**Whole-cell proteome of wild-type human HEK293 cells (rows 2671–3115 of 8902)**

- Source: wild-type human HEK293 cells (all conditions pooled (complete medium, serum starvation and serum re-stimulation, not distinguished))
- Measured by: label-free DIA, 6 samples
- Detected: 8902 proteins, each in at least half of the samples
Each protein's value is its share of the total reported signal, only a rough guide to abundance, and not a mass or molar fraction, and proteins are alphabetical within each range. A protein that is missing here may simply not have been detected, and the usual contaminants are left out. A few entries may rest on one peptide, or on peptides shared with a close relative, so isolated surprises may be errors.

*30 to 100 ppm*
- Alanine--tRNA ligase, mitochondrial (AARS2)
- Iron-sulfur clusters transporter ABCB7, mitochondrial (ABCB7)
- Multidrug resistance-associated protein 1 (ABCC1)
- Actin-related protein 3B (ACTR3B)
- Acylphosphatase-1 (ACYP1)
- Beta-adducin (ADD2)
- Adhesion G protein-coupled receptor E5 (ADGRE5)
- Proteasomal ubiquitin receptor ADRM1 (ADRM1)
- ATPase family gene 2 protein homolog A (AFG2A)
- Mitochondrial inner membrane m-AAA protease component AFG3L2 (AFG3L2)
- 1-acyl-sn-glycerol-3-phosphate acyltransferase alpha (AGPAT1)
- Methylmalonate-semialdehyde/malonate-semialdehyde dehydrogenase [acylating], mitochondrial (ALDH6A1)
- Fructose-bisphosphate aldolase C (ALDOC)
- UDP-N-acetylglucosamine transferase subunit ALG13 (ALG13)
- Dolichyl-phosphate beta-glucosyltransferase (ALG5)
- Anaphase-promoting complex subunit 1 (ANAPC1)
- Anaphase-promoting complex subunit 4 (ANAPC4)
- Rabankyrin-5 (ANKFY1)
- ADP-ribosylation factor GTPase-activating protein 1 (ARFGAP1)
- Brefeldin A-inhibited guanine nucleotide-exchange protein 1 (ARFGEF1)
- Arfaptin-1 (ARFIP1)
- Rho GTPase-activating protein 1 (ARHGAP1)
- Rho guanine nucleotide exchange factor 16 (ARHGEF16)
- ADP-ribosylation factor-like protein 13B (ARL13B)
- Arsenite methyltransferase (AS3MT)
- ATPase family AAA domain-containing protein 2B (ATAD2B)
- Sodium/potassium-transporting ATPase subunit alpha-3 (ATP1A3)
- ATP synthase F(0) complex subunit j, mitochondrial (ATP5MJ)
- ATP synthase peripheral stalk subunit b, mitochondrial (ATP5PB)
- V-type proton ATPase subunit S1 (ATP6AP1)
- Renin receptor (ATP6AP2)
- V-type proton ATPase subunit D (ATP6V1D)
- Transcriptional regulator ATRX (ATRX)
- Ataxin-2 (ATXN2)
- Aurora kinase B (AURKB)
- Aurora kinase C (AURKC)
- BPTF-associated chromatin complex component 1 (BACC1)
- BAR/IMD domain-containing adapter protein 2 (BAIAP2)
- Apoptosis regulator BAX (BAX)
- BBSome complex member BBS4 (BBS4)
- Branched-chain alpha-ketoacid dehydrogenase kinase (BCKDK)
- RecQ-like DNA helicase BLM (BLM)
- 3'(2'),5'-bisphosphate nucleotidase 1 (BPNT1)
- Golgi-resident adenosine 3',5'-bisphosphate 3'-phosphatase (BPNT2)
- Bromodomain-containing protein 1 (BRD1)
- Protein BRICK1 (BRK1)
- BRO1 domain-containing protein BROX (BROX)
- Peregrin (BRPF1)
- Bromodomain and WD repeat-containing protein 3 (BRWD3)
- BUD13 homolog (BUD13)
- Uncharacterized protein C10orf67, mitochondrial (C10orf67)
- Complement C4-A (C4A)
- UPF0598 protein C8orf82 (C8orf82)
- Histone-arginine methyltransferase CARM1 (CARM1)
- Caspase-3 (CASP3)
- Cystathionine beta-synthase (CBS)
- Coiled-coil domain-containing protein 134 (CCDC134)
- Coiled-coil domain-containing protein 43 (CCDC43)
- PAT complex subunit CCDC47 (CCDC47)
- Complement decay-accelerating factor (CD55)
- Ubiquitin-conjugating enzyme E2 R1 (CDC34)
- Cyclin-dependent kinase 12 (CDK12)
- Cyclin-dependent kinase 4 (CDK4)
- CDK5 regulatory subunit-associated protein 3 (CDK5RAP3)
- Centrosomal protein of 170 kDa (CEP170)
- Ceramide synthase 2 (CERS2)
- Craniofacial development protein 1 (CFDP1)
- CLIP-associating protein 2 (CLASP2)
- H(+)/Cl(-) exchange transporter 3 (CLCN3)
- Battenin (CLN3)
- Bis(monoacylglycero)phosphate synthase CLN5 (CLN5)
- Clustered mitochondria protein homolog (CLUH)
- Cytosolic non-specific dipeptidase (CNDP2)
- Calponin-2 (CNN2)
- CCR4-NOT transcription complex subunit 9 (CNOT9)
- Conserved oligomeric Golgi complex subunit 4 (COG4)
- COP9 signalosome complex subunit 2 (COPS2)
- COP9 signalosome complex subunit 6 (COPS6)
- Ubiquinone biosynthesis O-methyltransferase, mitochondrial (COQ3)
- Atypical kinase COQ8A, mitochondrial (COQ8A)
- Coronin-7 (CORO7)
- Coactosin-like protein (COTL1)
- Casein kinase I isoform epsilon (CSNK1E)
- C-terminal-binding protein 2 (CTBP2)
- Dipeptidyl peptidase 1 (CTSC)
- Cullin-5 (CUL5)
- Homeobox protein cut-like 1 (CUX1)
- CWF19-like protein 1 (CWF19L1)
- Dephospho-CoA kinase domain-containing protein (DCAKD)
- Dynactin subunit 4 (DCTN4)
- DCN1-like protein 5 (DCUN1D5)
- Protein DDI1 homolog 2 (DDI2)
- DDRGK domain-containing protein 1 (DDRGK1)
- ATP-dependent RNA helicase DDX24 (DDX24)
- ATP-dependent DNA helicase DDX31 (DDX31)
- Dihydrofolate reductase 2, mitochondrial (DHFR2)
- ATP-dependent DNA/RNA helicase DHX36 (DHX36)
- Dimethyladenosine transferase (DIMT1)
- DnaJ homolog subfamily B member 6 (DNAJB6)
- Mitochondrial import inner membrane translocase subunit TIM14 (DNAJC19)
- DnaJ homolog subfamily C member 9 (DNAJC9)
- DNA (cytosine-5)-methyltransferase 3A (DNMT3A)
- Dedicator of cytokinesis protein 7 (DOCK7)
- Diphthine methyl ester synthase (DPH5)
- Dipeptidyl peptidase 3 (DPP3)
- Dihydropyrimidinase-related protein 3 (DPYSL3)
- Dr1-associated corepressor (DRAP1)
- Dual specificity protein phosphatase 3 (DUSP3)
- Cytoplasmic dynein 1 intermediate chain 2 (DYNC1I2)
- Proteasome adapter and scaffold protein ECM29 (ECPAS)
- Early endosome antigen 1 (EEA1)
- Selenocysteine-specific elongation factor (EEFSEC)
- Etoposide-induced protein 2.4 homolog (EI24)
- Translation initiation factor eIF2B subunit delta (EIF2B4)
- Elongator complex protein 3 (ELP3)
- ER membrane protein complex subunit 4 (EMC4)
- Alpha-endosulfine (ENSA)
- E1A-binding protein p400 (EP400)
- GTPase Era, mitochondrial (ERAL1)
- Receptor tyrosine-protein kinase erbB-4 (ERBB4)
- Endoplasmic reticulum lectin 1 (ERLEC1)
- N-acetyltransferase ESCO2 (ESCO2)
- Splicing factor ESS-2 homolog (ESS2)
- Exonuclease 3'-5' domain-containing protein 2 (EXD2)
- Exocyst complex component 3 (EXOC3)
- Exocyst complex component 5 (EXOC5)
- Exocyst complex component 8 (EXOC8)
- Fatty acid-binding protein 5 (FABP5)
- Oxaloacetate tautomerase FAHD2A, mitochondrial (FAHD2A)
- Protein FAM50A (FAM50A)
- Fatty acyl-CoA reductase 1 (FAR1)
- F-box only protein 30 (FBXO30)
- Fermitin family homolog 2 (FERMT2)
- Peptidyl-prolyl cis-trans isomerase FKBP14 (FKBP14)
- Peptidyl-prolyl cis-trans isomerase FKBP5 (FKBP5)
- Fibronectin (FN1)
- Protein FRG1 (FRG1)
- Ferritin heavy chain (FTH1)
- FUN14 domain-containing protein 2 (FUNDC2)
- Tyrosine-protein kinase Fyn (FYN)
- Frizzled-1 (FZD1)
- Polypeptide N-acetylgalactosaminyltransferase 2 (GALNT2)
- Glutamyl-tRNA(Gln) amidotransferase subunit C, mitochondrial (GATC)
- 1,4-alpha-glucan-branching enzyme (GBE1)
- Glutamate--cysteine ligase catalytic subunit (GCLC)
- Gem-associated protein 4 (GEMIN4)
- DNA replication complex GINS protein PSF2 (GINS2)
- Beta-galactosidase (GLB1)
- Glycine dehydrogenase (decarboxylating), mitochondrial (GLDC)
- Guanine nucleotide-binding protein subunit alpha-12 (GNA12)
- Guanine nucleotide-binding protein G(i) subunit alpha-1 (GNAI1)
- Guanine nucleotide-binding protein G(I)/G(S)/G(O) subunit gamma-5 (GNG5)
- Golgin subfamily A member 2 (GOLGA2)
- G patch domain-containing protein 3 (GPATCH3)
- G patch domain-containing protein 4 (GPATCH4)
- Glycerol-3-phosphate dehydrogenase 1-like protein (GPD1L)
- Gephyrin (GPHN)
- Glutathione synthetase (GSS)
- Glycogenin-1 (GYG1)
- HEAT repeat-containing protein 3 (HEATR3)
- HEAT repeat-containing protein 5B (HEATR5B)
- Lymphoid-specific helicase (HELLS)
- Protein HEXIM1 (HEXIM1)
- Adenosine 5'-monophosphoramidase HINT2 (HINT2)
- Protein HIRA (HIRA)
- Estradiol 17-beta-dehydrogenase 11 (HSD17B11)
- Iron-sulfur cluster assembly factor IBA57, mitochondrial (IBA57)
- ICOS ligand (ICOSLG)
- Isopentenyl-diphosphate Delta-isomerase 1 (IDI1)
- Intraflagellar transport protein 172 homolog (IFT172)
- Intraflagellar transport protein 27 homolog (IFT27)
- Inhibitor of nuclear factor kappa-B kinase-interacting protein (IKBIP)
- Inner centromere protein (INCENP)
- Integrator complex subunit 13 (INTS13)
- Interferon regulatory factor 2-binding protein 2 (IRF2BP2)
- Intersectin-1 (ITSN1)
- Isovaleryl-CoA dehydrogenase, mitochondrial (IVD)
- Protein jagunal homolog 1 (JAGN1)
- Junctional adhesion molecule C (JAM3)
- Cysteine-rich protein 2-binding protein (KAT14)
- Lysine-specific demethylase 6A (KDM6A)
- Dyslexia-associated protein KIAA0319-like protein (KIAA0319L)
- Kinesin-like protein KIF11 (KIF11)
- Kinesin-like protein KIF23 (KIF23)
- Kinesin light chain 1 (KLC1)
- Lethal(3)malignant brain tumor-like protein 3 (L3MBTL3)
- Laminin subunit gamma-1 (LAMC1)
- La-related protein 4B (LARP4B)
- Inner nuclear membrane protein Man1 (LEMD3)
- DNA ligase 4 (LIG4)
- LIM and senescent cell antigen-like-containing domain protein 1 (LIMS1)
- Lipopolysaccharide-responsive and beige-like anchor protein (LRBA)
- Prolow-density lipoprotein receptor-related protein 1 (LRP1)
- Leucine-rich repeat flightless-interacting protein 1 (LRRFIP1)
- Leucine-rich repeat and WD repeat-containing protein 1 (LRWD1)
- Protein LTV1 homolog (LTV1)
- Leucine zipper protein 1 (LUZP1)
- Tyrosine-protein kinase Lyn (LYN)
- Complex III assembly factor LYRM7 (LYRM7)
- LysM and putative peptidoglycan-binding domain-containing protein 3 (LYSMD3)
- Protein LZIC (LZIC)
- Cation-dependent mannose-6-phosphate receptor (M6PR)
- Mitotic spindle assembly checkpoint protein MAD1 (MAD1L1)
- Microtubule-associated protein 1S (MAP1S)
- Mitogen-activated protein kinase kinase kinase 7 (MAP3K7)
- Ensconsin (MAP7)
- Serine/threonine-protein kinase MARK2 (MARK2)
- Mediator of RNA polymerase II transcription subunit 15 (MED15)
- Mediator of RNA polymerase II transcription subunit 17 (MED17)
- Mediator of RNA polymerase II transcription subunit 23 (MED23)
- Mediator of RNA polymerase II transcription subunit 26 (MED26)
- Microfibrillar-associated protein 1 (MFAP1)
- Microfibril-associated glycoprotein 3 (MFAP3)
- Mitofusin-1 (MFN1)
- Multiple PDZ domain protein (MPDZ)
- 55 kDa erythrocyte membrane protein (MPP1)
- Myelin protein zero-like protein 1 (MPZL1)
- Large ribosomal subunit protein bL20m (MRPL20)
- Large ribosomal subunit protein bL21m (MRPL21)
- Large ribosomal subunit protein mL50 (MRPL50)
- Large ribosomal subunit protein mL55 (MRPL55)
- Small ribosomal subunit protein uS10m (MRPS10)
- Small ribosomal subunit protein uS11m (MRPS11)
- Large ribosomal subunit protein mL66 (MRPS18A)
- Small ribosomal subunit protein mS25 (MRPS25)
- Small ribosomal subunit protein mS31 (MRPS31)
- Small ribosomal subunit protein uS7m (MRPS7)
- Ribosome-recycling factor, mitochondrial (MRRF)
- RNA-binding protein Musashi homolog 1 (MSI1)
- Transcription termination factor 4, mitochondrial (MTERF4)
- Myotubularin (MTM1)
- Myosin-14 (MYH14)
- Unconventional myosin-Ia (MYO1A)
- NEDD8-activating enzyme E1 regulatory subunit (NAE1)
- Napsin-A (NAPSA)
- NBAS subunit of NRZ tethering complex (NBAS)
- Cytoplasmic protein NCK2 (NCK2)
- NADH dehydrogenase [ubiquinone] 1 alpha subcomplex subunit 12 (NDUFA12)
- NADH dehydrogenase [ubiquinone] 1 beta subcomplex subunit 8, mitochondrial (NDUFB8)
- NADH dehydrogenase [ubiquinone] 1 beta subcomplex subunit 9 (NDUFB9)
- NADH dehydrogenase [ubiquinone] iron-sulfur protein 2, mitochondrial (NDUFS2)
- NADH dehydrogenase [ubiquinone] iron-sulfur protein 4, mitochondrial (NDUFS4)
- E3 ubiquitin-protein ligase NEDD4-like (NEDD4L)
- Serine/threonine-protein kinase Nek9 (NEK9)
- Negative elongation factor A (NELFA)
- Nestin (NES)
- Nuclear factor 1 B-type (NFIB)
- Omega-amidase NIT2 (NIT2)
- Nucleoside diphosphate kinase, mitochondrial (NME4)
- Nucleolar protein 9 (NOP9)
- Nitric oxide synthase-interacting protein (NOSIP)
- Neuroplastin (NPTN)
- Neuronal pentraxin-1 (NPTX1)
- Nuclear receptor subfamily 2 group C member 2 (NR2C2)
- Cytosolic 5'-nucleotidase 3A (NT5C3A)
- 5'-nucleotidase domain-containing protein 2 (NT5DC2)
- Nucleobindin-2 (NUCB2)
- Tudor-interacting repair regulator protein (NUDT16L1)
- Occludin (OCLN)
- Origin recognition complex subunit 1 (ORC1)
- Origin recognition complex subunit 2 (ORC2)
- Origin recognition complex subunit 3 (ORC3)
- Origin recognition complex subunit 5 (ORC5)
- Oxysterol-binding protein 1 (OSBP)
- Oxysterol-binding protein-related protein 10 (OSBPL10)
- Oxidation resistance protein 1 (OXR1)
- Polyadenylate-binding protein-interacting protein 2 (PAIP2)
- Serine/threonine-protein kinase PAK 1 (PAK1)
- Serine/threonine-protein kinase PAK 4 (PAK4)
- Peptidyl-glycine alpha-amidating monooxygenase (PAM)
- 4'-phosphopantetheine phosphatase (PANK4)
- Poly(A) polymerase alpha (PAPOLA)
- Bifunctional 3'-phosphoadenosine 5'-phosphosulfate synthase 1 (PAPSS1)
- Partitioning defective 3 homolog (PARD3)
- Pre-B-cell leukemia transcription factor-interacting protein 1 (PBXIP1)
- Programmed cell death protein 2-like (PDCD2L)
- PDZ and LIM domain protein 7 (PDLIM7)
- Peflin (PEF1)
- Prefoldin subunit 4 (PFDN4)
- ATP-dependent 6-phosphofructokinase, platelet type (PFKP)
- Profilin-2 (PFN2)
- Phosphorylated adapter RNA export protein (PHAX)
- Phosphatidylinositol 4-kinase alpha (PI4KA)
- Phosphatidylinositol 4-phosphate 3-kinase C2 domain-containing subunit alpha (PIK3C2A)
- Pleckstrin homology domain-containing family A member 7 (PLEKHA7)
- Pleckstrin homology domain-containing family M member 3 (PLEKHM3)
- Perilipin-3 (PLIN3)
- Serine/threonine-protein kinase PLK1 (PLK1)
- Xaa-Arg dipeptidase (PM20D2)
- Phosphomannomutase 2 (PMM2)
- Bifunctional polynucleotide phosphatase/kinase (PNKP)
- GDP-fucose protein O-fucosyltransferase 1 (POFUT1)
- DNA polymerase delta catalytic subunit (POLD1)
- DNA-directed RNA polymerase III subunit RPC1 (POLR3A)
- Suppressor of SWI4 1 homolog (PPAN)
- RING-type E3 ubiquitin-protein ligase PPIL2 (PPIL2)
- Neurabin-2 (PPP1R9B)
- Serine/threonine-protein phosphatase 2A 56 kDa regulatory subunit delta isoform (PPP2R5D)
- Calcineurin subunit B type 1 (PPP3R1)
- Serine/threonine-protein phosphatase 4 catalytic subunit (PPP4C)
- Serine/threonine-protein phosphatase 6 catalytic subunit (PPP6C)
- Guanine nucleotide-exchange factor SEC12 (PREB)
- 5'-AMP-activated protein kinase subunit gamma-1 (PRKAG1)
- Interferon-inducible double-stranded RNA-dependent protein kinase activator A (PRKRA)
- Endothelial protein C receptor (PROCR)
- Phosphoribosyl pyrophosphate synthase-associated protein 1 (PRPSAP1)
- Protein PRRC1 (PRRC1)
- Proteasome assembly chaperone 1 (PSMG1)
- Phosphoserine phosphatase (PSPH)
- Small ribosomal subunit protein mS39 (PTCD3)
- Receptor-type tyrosine-protein phosphatase delta (PTPRD)
- Putative peptidyl-tRNA hydrolase PTRHD1 (PTRHD1)
- Nicotinate-nucleotide pyrophosphorylase [carboxylating] (QPRT)
- Rab11 family-interacting protein 1 (RAB11FIP1)
- Rab11 family-interacting protein 5 (RAB11FIP5)
- Ras-related protein Rab-22A (RAB22A)
- Ras-related protein Rab-32 (RAB32)
- Ras-related protein Rab-34 (RAB34)
- Ras-related protein Rab-8A (RAB8A)
- Geranylgeranyl transferase type-2 subunit alpha (RABGGTA)
- E3 ubiquitin-protein ligase RAD18 (RAD18)
- RPA-related protein RADX (RADX)
- RNA guanine-N7 methyltransferase-activating subunit-like protein (RAMACL)
- Ras GTPase-activating protein 1 (RASA1)
- RNA-binding protein 7 (RBM7)
- Retinol dehydrogenase 13 (RDH13)
- Retinol dehydrogenase 14 (RDH14)
- Oligoribonuclease, mitochondrial (REXO2)
- Rho-related GTP-binding protein RhoB (RHOB)
- Rho-related GTP-binding protein RhoG (RHOG)
- Mitochondrial Rho GTPase 1 (RHOT1)
- Regulator of microtubule dynamics protein 3 (RMDN3)
- E3 ubiquitin-protein ligase BRE1A (RNF20)
- Roundabout homolog 1 (ROBO1)
- RNA polymerase II-associated protein 3 (RPAP3)
- Ribonuclease P protein subunit p14 (RPP14)
- Small ribosomal subunit protein uS14 (RPS29)
- Ribosomal RNA processing protein 36 homolog (RRP36)
- RNA 3'-terminal phosphate cyclase (RTCA)
- NAD(P)H oxidoreductase RTN4IP1, mitochondrial (RTN4IP1)
- Secretory carrier-associated membrane protein 1 (SCAMP1)
- Saccharopine dehydrogenase-like oxidoreductase (SCCPDH)
- Protein SDA1 homolog (SDAD1)
- Methanethiol oxidase (SELENBP1)
- Ethanolaminephosphotransferase 1 (SELENOI)
- Sentrin-specific protease 3 (SENP3)
- Septin-8 (SEPTIN8)
- SHC SH2 domain-binding protein 1 (SHCBP1)
- Paired amphipathic helix protein Sin3b (SIN3B)
- Signal-induced proliferation-associated protein 1 (SIPA1)
- Superkiller complex protein 3 (SKIC3)
- Mitochondrial dicarboxylate carrier (SLC25A10)
- Mitochondrial adenyl nucleotide antiporter SLC25A24 (SLC25A24)
- Solute carrier family 52, riboflavin transporter, member 2 (SLC52A2)
- STE20-like serine/threonine-protein kinase (SLK)
- Mothers against decapentaplegic homolog 1 (SMAD1)
- Acid sphingomyelinase-like phosphodiesterase 3b (SMPDL3B)
- Spermine synthase (SMS)
- U4/U6.U5 small nuclear ribonucleoprotein 27 kDa protein (SNRNP27)
- Sorting nexin-1 (SNX1)
- Sorting nexin-17 (SNX17)
- Sorting nexin-33 (SNX33)
- C-Jun-amino-terminal kinase-interacting protein 4 (SPAG9)
- Cytospin-B (SPECC1)
- Cytospin-A (SPECC1L)
- S1 RNA-binding domain-containing protein 1 (SRBD1)
- Proto-oncogene tyrosine-protein kinase Src (SRC)
- SRSF protein kinase 2 (SRPK2)
- Metalloreductase STEAP3 (STEAP3)
- Stromal interaction molecule 1 (STIM1)
- Stromal interaction molecule 2 (STIM2)
- Serine/threonine-protein kinase 25 (STK25)
- Striatin-3 (STRN3)
- Syntaxin-17 (STX17)
- Syntaxin-3 (STX3)
- Syntaxin-binding protein 1 (STXBP1)
- Syntaxin-binding protein 2 (STXBP2)
- SURP and G-patch domain-containing protein 1 (SUGP1)
- Small ubiquitin-related modifier 1 (SUMO1)
- TGF-beta-activated kinase 1 and MAP3K7-binding protein 1 (TAB1)
- FAST kinase domain-containing protein 4 (TBRG4)
- TRPM8 channel-associated factor 1 (TCAF1)
- Tyrosyl-DNA phosphodiesterase 1 (TDP1)
- Testin (TES)
- Thymocyte nuclear protein 1 (THYN1)
- Protein timeless homolog (TIMELESS)
- Mitochondrial import inner membrane translocase subunit Tim10 (TIMM10)
- TIP41-like protein (TIPRL)
- Thymidine kinase, cytosolic (TK1)
- Transducin-like enhancer protein 3 (TLE3)
- Translation machinery-associated protein 7B (TMA7B/TMA7)
- Voltage-gated monoatomic cation channel TMEM109 (TMEM109)
- Transmembrane protein 115 (TMEM115)
- Porimin (TMEM123)
- Protein O-mannosyl-transferase TMTC3 (TMTC3)
- Toll-interacting protein (TOLLIP)
- Target of Myb1 membrane trafficking protein (TOM1)
- TOM1-like protein 2 (TOM1L2)
- E3 ubiquitin/ISG15 ligase TRIM25 (TRIM25)
- Cdc42-interacting protein 4 (TRIP10)
- CCA tRNA nucleotidyltransferase 1, mitochondrial (TRNT1)
- TSC22 domain family protein 3 (TSC22D3)
- Tetratricopeptide repeat protein 14 (TTC14)
- Tetratricopeptide repeat protein 19, mitochondrial (TTC19)
- Tetratricopeptide repeat protein 5 (TTC5)
- Tetratricopeptide repeat protein 7B (TTC7B)
- Ubiquitin-conjugating enzyme E2 C (UBE2C)
- Ubiquitin-conjugating enzyme E2 E1 (UBE2E1)
- Ubiquitin-conjugating enzyme E2 G2 (UBE2G2)
- Ubiquitin-conjugating enzyme E2 Q1 (UBE2Q1)
- Ubiquitin-conjugating enzyme E2 S (UBE2S)
- Ubiquitin-like protein 4A (UBL4A)
- UBX domain-containing protein 1 (UBXN1)
- UBX domain-containing protein 7 (UBXN7)
- Ceramide glucosyltransferase (UGCG)
- UDP-glucose 6-dehydrogenase (UGDH)
- UL16-binding protein 2 (ULBP2)
- Cytochrome b-c1 complex subunit 8 (UQCRQ)
- Ubiquitin carboxyl-terminal hydrolase 36 (USP36)
- Ubiquitin carboxyl-terminal hydrolase 47 (USP47)
- Vitamin K epoxide reductase complex subunit 1 (VKORC1)
- Vacuolar protein sorting-associated protein 26B (VPS26B)
- Vacuolar protein sorting-associated protein 26C (VPS26C)
- Vacuolar protein sorting-associated protein 45 (VPS45)
- Serine/threonine-protein kinase VRK3 (VRK3)
- Wings apart-like protein homolog (WAPL)
- WW domain-binding protein 2 (WBP2)
- WD repeat-containing protein 48 (WDR48)
- WD repeat-containing protein 70 (WDR70)
- WD repeat-containing protein 89 (WDR89)
- Wolframin (WFS1)
- Protein Wiz (WIZ)
- Protein wntless homolog (WLS)
- Exportin-T (XPOT)
- 5'-3' exoribonuclease 1 (XRN1)
- Zinc finger and BTB domain-containing protein 10 (ZBTB10)
- Zinc finger protein 64 (ZFP64)
- Zinc finger protein-like 1 (ZFPL1)
- Zinc finger FYVE domain-containing protein 16 (ZFYVE16)
- Zinc finger matrin-type protein 2 (ZMAT2)
- Zinc finger MYM-type protein 2 (ZMYM2)
- Zinc finger MYM-type protein 4 (ZMYM4)
- Zinc finger protein 24 (ZNF24)
- Zinc finger protein 579 (ZNF579)
- Zinc finger protein 581 (ZNF581)